Arabidopsis thaliana At1g28400 (F3M18.16)

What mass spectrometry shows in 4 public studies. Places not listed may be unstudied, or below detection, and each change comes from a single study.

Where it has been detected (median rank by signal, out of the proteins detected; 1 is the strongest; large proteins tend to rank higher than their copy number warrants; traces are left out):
seedling  #3600 of 5800 (1 study)

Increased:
whole seedlings of Arabidopsis thaliana Col-0 grown 3 days in the dark; 24 h white light vs 0 h (etiolated): 13x (n=3)
whole seedlings of Arabidopsis thaliana Col-0 grown 3 days in the dark; 72 h white light vs 0 h (etiolated): 13x (n=3)
whole seedlings of Arabidopsis thaliana Col-0 grown 3 days in the dark; 96 h white light vs 0 h (etiolated): 29x (n=3)
Arabidopsis thaliana cell suspension cultures; light-grown vs dark-grown: 4x (n=4)

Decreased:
Arabidopsis thaliana plants; nitrogen starvation vs control with nitrogen, in atg7 knockout: 4.1x (n=4)